**PCCA Propionyl-CoA carboxylase alpha chain, mitochondrial in Homo sapiens (entries 1 to 279 of 837)**

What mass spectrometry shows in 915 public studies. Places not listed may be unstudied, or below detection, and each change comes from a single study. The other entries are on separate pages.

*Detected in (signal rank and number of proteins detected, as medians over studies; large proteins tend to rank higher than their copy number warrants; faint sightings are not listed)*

kidney tubulointerstitium	rank 100 of 6800 (1 study)
kidney cortex	rank 91 of 4600 (2 studies, 88 to 94)
tubulointerstitium	rank 83 of 1300 (1 study)
HEK293 Flp-In cells	rank 260 of 8400 (1 study)
iPSC-derived midbrain progenitor cells	rank 300 of 6700 (1 study)
kidney	rank 210 of 2700 (10 studies, middle half 180 to 240)
right atrium	rank 320 of 5200 (2 studies)
left atrium	rank 350 of 5300 (1 study)
adrenal gland	rank 390 of 6300 (3 studies, 230 to 890)
occipital artery	rank 330 of 4200 (1 study)
liver spheroids	rank 320 of 3700 (2 studies, 280 to 360)
hepatocytes	rank 320 of 3500 (7 studies, 230 to 600)
left atrial appendage	rank 250 of 2200 (1 study)
kidney tubules	rank 380 of 5000 (1 study)
iPSC-derived cardioids	rank 400 of 4600 (1 study)
temporal artery	rank 390 of 4200 (1 study)
right ventricle myocardium	rank 310 of 2600 (1 study)
colon goblet cells	rank 520 of 6800 (1 study)
liver	rank 450 of 4700 (21 studies, middle half 360 to 670)
HepaRG cells	rank 320 of 2200 (3 studies, 290 to 590)
CA1 region of hippocampus	rank 510 of 5300 (1 study)
perirhinal cortex	rank 510 of 4900 (1 study)
heart left ventricle	rank 420 of 3100 (5 studies, 270 to 720)
proximal tubular epithelial cells	rank 610 of 6400 (1 study)
primary hepatocytes	rank 540 of 4900 (3 studies, 420 to 630)
prefrontal cortex	rank 560 of 5100 (2 studies, 410 to 720)
entorhinal cortex	rank 570 of 4800 (1 study)
SW1463 cells	rank 780 of 8600 (1 study)
iPSC-derived neuronal cells	rank 740 of 7600 (1 study)
adipocytes	rank 520 of 3700 (2 studies, 290 to 750)
premotor cortex	rank 530 of 3700 (1 study)
adrenal medulla	rank 440 of 2400 (1 study)
honeycomb cyst airway	rank 530 of 3500 (1 study)
intestine	rank 470 of 2600 (1 study)
left ventricle	rank 650 of 5000 (5 studies, 330 to 1100)
cerebellum	rank 560 of 3700 (5 studies, 390 to 1100)
prostate cancer organoids	rank 780 of 7100 (1 study)
colon mucosa	rank 620 of 3700 (4 studies, 520 to 990)
pancreas	rank 680 of 4500 (5 studies, 640 to 820)
interventricular septum	rank 760 of 5400 (1 study)
hepatocyte spheroids	rank 580 of 3200 (3 studies, 400 to 760)
D283 Med cells	rank 1000 of 9600 (1 study)
patient-derived tumoroids	rank 860 of 6600 (1 study)
left ventricle myocardium	rank 550 of 2700 (2 studies, 420 to 690)
hippocampus	rank 700 of 4100 (4 studies, 480 to 1100)
myocardium	rank 590 of 2800 (1 study)
nasal mucosa	rank 710 of 4000 (1 study)
GSC456 glioblastoma stem cells	rank 960 of 7000 (1 study)
heart	rank 680 of 3500 (4 studies, 410 to 930)
liver microtissues	rank 420 of 1300 (1 study)
stem cell-derived cerebral organoids	rank 880 of 5600 (1 study)
synovial membrane	rank 1000 of 7000 (1 study)
iPSC-derived neural cells	rank 1100 of 8300 (1 study)
cerebral cortex	rank 900 of 5500 (5 studies, 530 to 1200)
metastatic pancreatic ductal adenocarcinoma tumor	rank 1000 of 7000 (1 study)
differentiated neural progenitor cells	rank 940 of 5900 (1 study)
THP-1 macrophages (Homo sapiens with Vaccinia virus)	rank 1000 of 7200 (1 study)
colon organoids	rank 910 of 5400 (2 studies, 630 to 1200)
induced hepatocytes	rank 950 of 5900 (1 study)
kidney organoids	rank 810 of 4200 (1 study)
pancreatic neuroendocrine neoplasm	rank 1000 of 7000 (1 study)
medulloblastoma tumor	rank 1200 of 8300 (1 study)
testis	rank 960 of 5700 (1 study)
exocrine pancreas	rank 980 of 5800 (2 studies, 900 to 1100)
transplanted colon organoids	rank 880 of 4700 (1 study)
tumor	rank 1000 of 6200 (1 study)
sensorimotor cortex	rank 740 of 3200 (1 study)
renal proximal tubular epithelial cells	rank 1100 of 7500 (1 study)
right atrial appendage	rank 830 of 3900 (1 study)
choroid plexus organoids	rank 1100 of 6300 (1 study)
LS180 cells	rank 1400 of 11000 (1 study)
frontal cortex	rank 820 of 3700 (5 studies, 670 to 1400)
LS174T cells	rank 1000 of 6000 (1 study)
pheochromocytoma cells	rank 820 of 3600 (1 study)
renal proximal tubular epithelial cells (Homo sapiens with BK polyomavirus)	rank 1200 of 7500 (1 study)
cultured adipocytes	rank 1100 of 6000 (1 study)
medulloblastoma	rank 1200 of 7700 (2 studies, 1100 to 1300)
NCI-H660 cells	rank 1300 of 9500 (1 study)
liver metastasis	rank 1200 of 7000 (1 study)
kidney tubular epithelial cells	rank 1300 of 9200 (1 study)
TEX cells	rank 1200 of 6800 (1 study)
cerebellar cortex	rank 540 of 1500 (1 study)
iPSC-derived cardiomyocytes	rank 1100 of 6000 (7 studies, 730 to 2800)
LNCaP cells	rank 1100 of 6000 (7 studies, 670 to 3100)
visceral adipose tissue	rank 690 of 2300 (3 studies, 670 to 1100)
dermal microvascular endothelial cells	rank 1200 of 6500 (1 study)
colon	rank 970 of 4400 (7 studies, 580 to 1600)
thoracic aorta	rank 1200 of 6800 (1 study)
cortical organoids	rank 1000 of 4900 (4 studies, 470 to 1200)
midbrain organoids	rank 980 of 4400 (2 studies, 780 to 1200)
Hep3B2.1-7 cells	rank 1200 of 6600 (1 study)
A549-ACE2 cells	rank 1200 of 6300 (1 study)
LS1034 cells	rank 1300 of 7900 (1 study)
Purkinje cells	rank 880 of 3400 (1 study)
middle temporal gyrus	rank 860 of 3200 (1 study)
LGG275 astrocytoma cells	rank 1100 of 5300 (1 study)
A549-ACE2 cells (Homo sapiens with Severe acute respiratory syndrome coronavirus 2)	rank 1200 of 6300 (1 study)
craniopharyngioma	rank 930 of 3600 (1 study)
iPSC-derived cardiac cells	rank 1300 of 6800 (1 study)
dentate gyrus	rank 1100 of 4900 (1 study)
brainstem organoids	rank 850 of 3000 (1 study)
dorsolateral prefrontal cortex	rank 830 of 2800 (1 study)
JJN-3 cells	rank 1400 of 8400 (1 study)
endometrium	rank 990 of 4000 (1 study)
BT12 cells	rank 770 of 2400 (1 study)
iPSC-derived neurons	rank 1300 of 6900 (5 studies, 640 to 1700)
pericytes	rank 1300 of 6500 (1 study)
Huh7 cells (Homo sapiens with MERS coronavirus)	rank 1300 of 6900 (1 study)
ovarian carcinoma	rank 1100 of 4400 (1 study)
prostate	rank 810 of 2500 (3 studies, 710 to 1500)
glomeruli	rank 1000 of 4000 (2 studies, 890 to 1200)
peripheral blood leukocytes	rank 1000 of 4100 (1 study)
temporal cortex	rank 1100 of 4800 (2 studies, 1100 to 1200)
pancreatic stroma	rank 740 of 2000 (1 study)
retinal pigment epithelium	rank 1400 of 7100 (1 study)
colorectal adenoma	rank 1200 of 5200 (2 studies, 1100 to 1300)
induced neurons	rank 1400 of 6700 (4 studies, 1200 to 1500)
Flp-In 293 cells	rank 1500 of 7700 (1 study)
granulosa cells	rank 1100 of 4000 (4 studies, 980 to 2900)
brain	rank 1200 of 4500 (4 studies, 880 to 1600)
substantia nigra	rank 1200 of 5000 (2 studies, 1100 to 1400)
glomerulus	rank 960 of 2900 (2 studies, 790 to 1100)
pericytes (Homo sapiens with Human immunodeficiency virus 1 with Severe acute respiratory syndrome coronavirus 2)	rank 1400 of 6500 (1 study)
brainstem	rank 1100 of 4000 (1 study)
pericytes (Homo sapiens with Severe acute respiratory syndrome coronavirus 2)	rank 1500 of 6500 (1 study)
cerebral organoids	rank 1400 of 6100 (7 studies, 480 to 2400)
skin tumor	rank 1500 of 6500 (1 study)
enteroids	rank 1500 of 6300 (1 study)
stem cell-derived cardiomyocyte aggregates	rank 1200 of 4000 (1 study)
valve interstitial cells	rank 1600 of 7600 (1 study)
iPSC-derived microglia	rank 1500 of 6500 (3 studies, 1200 to 1800)
melanoma	rank 1600 of 7300 (1 study)
jejunal enterocytes	rank 1500 of 6200 (1 study)
cardiac microtissue	rank 1100 of 3300 (1 study)
lentoid bodies	rank 1800 of 8700 (1 study)
occipital cortex	rank 1200 of 3800 (1 study)
subcutaneous adipose tissue	rank 1100 of 3100 (4 studies, 740 to 2300)
ovarian tumor	rank 1600 of 7300 (3 studies, 1200 to 2100)
rectal cancer	rank 1200 of 4000 (1 study)
HepAD38 cells	rank 1300 of 4400 (1 study)
cardiac organoids	rank 1400 of 5200 (2 studies, 900 to 1900)
thyroid	rank 860 of 1900 (3 studies, 790 to 1100)
esophagus	rank 1300 of 4600 (4 studies, 510 to 1500)
endothelial colony forming cells	rank 1800 of 8300 (1 study)
HepG2 cells	rank 1500 of 6000 (20 studies, middle half 1100 to 2200)
pancreatic islets	rank 1400 of 4700 (3 studies, 340 to 2200)
HBLAK cells	rank 980 of 2400 (1 study)
mobilized peripheral blood CD34+ cells	rank 1800 of 8300 (1 study)
CD34+ hematopoietic stem/progenitor cells	rank 1700 of 7000 (1 study)
blood platelets	rank 1200 of 3700 (2 studies, 1000 to 1400)
pancreatic tumor	rank 1800 of 7600 (3 studies, 1700 to 3000)
embryonic stem cells	rank 1700 of 7100 (6 studies, 930 to 2900)
iPSC-derived cortical neurons	rank 1500 of 5500 (2 studies, 400 to 2600)
thyroid gland	rank 1300 of 4100 (2 studies, 1200 to 1400)
parietal cortex	rank 1200 of 3700 (1 study)
hepatic progenitor cells	rank 1200 of 3400 (1 study)
A549-hACE2 cells	rank 1700 of 6700 (1 study)
ileum	rank 1200 of 3500 (1 study)
peripheral blood mononuclear cells	rank 1600 of 6100 (4 studies, 790 to 3100)
KBM-7 cells	rank 1800 of 7500 (1 study)
astrocytes (Homo sapiens with Human immunodeficiency virus 1 with Severe acute respiratory syndrome coronavirus 2)	rank 1600 of 5600 (1 study)
ovarian clear cell carcinoma cells	rank 1600 of 6100 (1 study)
ascending colon	rank 1000 of 2300 (1 study)
KM12L4a cells	rank 1600 of 5600 (1 study)
olfactory bulb	rank 1200 of 3000 (2 studies, 1000 to 1300)
colorectal cancer organoids	rank 1700 of 6300 (2 studies, 1300 to 2100)
prostate tumor orthograft (Homo sapiens with Mus musculus)	rank 1200 of 3000 (1 study)
hepatocyte-like cells	rank 1200 of 3300 (1 study)
Huh7 cells (Homo sapiens with SARS coronavirus)	rank 1700 of 6500 (1 study)
N/TERT-1 keratinocytes	rank 1800 of 6900 (1 study)
intestinal organoid monolayers (Homo sapiens with microbial community)	rank 1700 of 6300 (1 study)
myospheres	rank 1100 of 2500 (1 study)
exocrine pancreas parenchyma	rank 1100 of 2500 (1 study)
white matter	rank 1300 of 3600 (3 studies, 790 to 1700)
soleus muscle	rank 1500 of 4700 (2 studies, 1000 to 1900)
astrocytes	rank 1600 of 5600 (1 study)
A549-hACE2 cells (Homo sapiens with Severe acute respiratory syndrome coronavirus 2)	rank 1800 of 6700 (1 study)
monocyte-derived macrophages	rank 1700 of 5700 (6 studies, 690 to 3100)
breast	rank 1400 of 4200 (4 studies, 1100 to 2000)
anterior lens capsule	rank 1600 of 5500 (1 study)
meninges	rank 1200 of 2800 (2 studies, 640 to 1700)
muscle-tendon tissue	rank 1200 of 3000 (1 study)
VL-17A cells	rank 1700 of 6100 (1 study)
astrocytes (Homo sapiens with Severe acute respiratory syndrome coronavirus 2)	rank 1700 of 5600 (1 study)
pancreatic duct-like organoids	rank 1600 of 5200 (2 studies, 1300 to 1900)
AMO-1 cells	rank 1400 of 3900 (2 studies, 1200 to 1600)
neural stem cells	rank 2100 of 8400 (2 studies, 1800 to 2300)
NCI-H292 cells	rank 1000 of 2000 (1 study)
brain organoids (Homo sapiens with Oropouche virus)	rank 1600 of 5200 (1 study)
bronchoalveolar lavage fluid	rank 1500 of 4600 (1 study)
SW620 cells	rank 1900 of 6800 (3 studies, 1400 to 3700)
colon submucosa/wall	rank 1300 of 3000 (1 study)
skeletal muscle	rank 1300 of 3000 (9 studies, middle half 960 to 1500)
brown adipocytes	rank 1300 of 3100 (1 study)
colorectal tumor	rank 1500 of 4000 (5 studies, 930 to 1900)
breast tumor	rank 1600 of 4600 (5 studies, 860 to 2400)
thrombus	rank 1100 of 2300 (1 study)
OVSAHO cells	rank 1600 of 5000 (1 study)
cancer-associated fibroblasts	rank 1900 of 6700 (2 studies, 1800 to 2000)
iPSC-derived retinal pigment epithelium	rank 2000 of 7600 (1 study)
ME-1 cells	rank 1800 of 5800 (1 study)
pancreatic β-like cell spheroids	rank 1200 of 2400 (1 study)
motor cortex	rank 1300 of 3000 (1 study)
meningioma	rank 1100 of 2100 (1 study)
C3A cells	rank 1400 of 3400 (1 study)
RC-K8 cells	rank 2100 of 7800 (1 study)
DAOY cells	rank 2000 of 7000 (1 study)
LNCaP AI cells	rank 2000 of 6700 (1 study)
adipose tissue mast cells	rank 1300 of 3000 (1 study)
H9 embryonic stem cells	rank 1600 of 4600 (1 study)
microglia	rank 2100 of 7200 (1 study)
nasal epithelium ALI culture (Homo sapiens with Severe acute respiratory syndrome coronavirus 2)	rank 1600 of 4300 (1 study)
liver endothelial cells	rank 2300 of 8400 (1 study)
HFFF-TERT fibroblasts (Homo sapiens with Human betaherpesvirus 5)	rank 2100 of 7000 (2 studies, 1700 to 2400)
leukemic stem/progenitor cells	rank 2200 of 7800 (1 study)
SNU-387 cells	rank 2000 of 6300 (2 studies, 1600 to 2400)
KCNR cells	rank 2300 of 8700 (1 study)
glioblastoma cells	rank 2100 of 7200 (3 studies, 2000 to 4500)
lung	rank 1800 of 5300 (6 studies, 1100 to 2500)
mammary epithelial and breast cancer cell lines	rank 1600 of 4300 (1 study)
fibroblasts (Homo sapiens with Human betaherpesvirus 5)	rank 2100 of 6900 (1 study)
AML blasts	rank 1900 of 5800 (2 studies, 1700 to 2100)
QH cells	rank 1500 of 3500 (1 study)
induced pluripotent stem cells	rank 2200 of 7500 (16 studies, middle half 2000 to 2400)
proximal colon	rank 980 of 1600 (1 study)
skeletal muscle fibers	rank 1200 of 2300 (4 studies, 990 to 1400)
3D bone model	rank 1400 of 3300 (1 study)
jejunal mucosa	rank 2000 of 6400 (1 study)
olfactory mucosa	rank 1500 of 3300 (1 study)
bile duct	rank 1700 of 4600 (1 study)
skeletal muscle myotubes	rank 1400 of 3300 (1 study)
MCF7-TR cells	rank 1400 of 3100 (1 study)
amygdala	rank 1100 of 1700 (1 study)
ARPE-19 cells	rank 2300 of 8300 (1 study)
LP-1 cells	rank 2300 of 8100 (1 study)
KM12C cells	rank 2100 of 6800 (1 study)
MEG-01 cells	rank 2200 of 7300 (2 studies)
small airway	rank 1300 of 2600 (1 study)
nasal epithelium ALI culture	rank 1700 of 4300 (1 study)
cardiac endothelial cells	rank 2400 of 8400 (1 study)
bone marrow plasma cells	rank 1800 of 4900 (2 studies, 1700 to 2000)
SeAx cells	rank 1500 of 3500 (1 study)
iPSC-derived dopaminergic neurons	rank 2400 of 8800 (1 study)
neural stem cell spheroids	rank 1300 of 2600 (1 study)
lung endothelial cells	rank 2400 of 8500 (1 study)
bladder cancer cell lines	rank 1800 of 4900 (1 study)
urothelial cells	rank 2300 of 7500 (1 study)
iPSC-derived macrophages	rank 1600 of 3700 (3 studies, 1300 to 2100)
KYSE-270 cells	rank 2400 of 8300 (1 study)
A549 cells (Homo sapiens with Simian adenovirus Y25 with Severe acute respiratory syndrome coronavirus 2)	rank 2100 of 6400 (1 study)
HFFF2 cells	rank 2200 of 6700 (1 study)
NB1 cells	rank 2400 of 8300 (2 studies, 1000 to 3800)
urothelial cells (Homo sapiens with BK polyomavirus)	rank 2300 of 7500 (1 study)
peripheral blood leukemia cells	rank 2000 of 5600 (3 studies, 1900 to 2000)
BT-20 cells	rank 2400 of 8100 (1 study)
placenta	rank 1100 of 1600 (1 study)
GP2d cells	rank 2100 of 6200 (1 study)
Mono-Mac-6 cells	rank 2100 of 6000 (1 study)
cancer cell lines	rank 2200 of 6900 (2 studies, 2000 to 2500)
hepatic stellate cells	rank 2200 of 6400 (1 study)
glioblastoma tumor	rank 1500 of 3100 (1 study)
HLE-B3 cells	rank 1800 of 4600 (1 study)
MDA-MB-468 cells	rank 2100 of 6200 (4 studies, 1700 to 3700)
BT-474 cells	rank 2100 of 5800 (4 studies, 1600 to 2400)
MCF10A cells	rank 2100 of 6000 (8 studies, middle half 1700 to 3400)
TT cells	rank 2500 of 8100 (1 study)
SET-2 cells	rank 2100 of 5900 (1 study)
HFFF2 cells (Homo sapiens with Human betaherpesvirus 5)	rank 2300 of 6800 (1 study)
dermis	rank 1400 of 2500 (2 studies, 1000 to 1700)
iPSC-derived astrocytes	rank 2300 of 6800 (4 studies, 1100 to 3800)
AsPC-1 cells	rank 2300 of 6700 (1 study)
iPSC-derived midbrain dopaminergic neurons	rank 2300 of 6800 (2 studies, 1800 to 2800)
VCaP cells	rank 2200 of 6300 (2 studies, 1700 to 2700)
medulla oblongata	rank 1500 of 2900 (1 study)
A549 cells (Homo sapiens with Influenza A virus)	rank 2600 of 8800 (2 studies, 2100 to 3100)
kidney endothelial cells	rank 2600 of 8500 (1 study)
Caco-2 cells (Homo sapiens with Severe acute respiratory syndrome coronavirus 2)	rank 2000 of 5100 (4 studies, 1300 to 2900)
acute myeloid leukemia cells	rank 1800 of 4300 (1 study)
Caco-2 cells	rank 2000 of 4900 (6 studies, 1300 to 2600)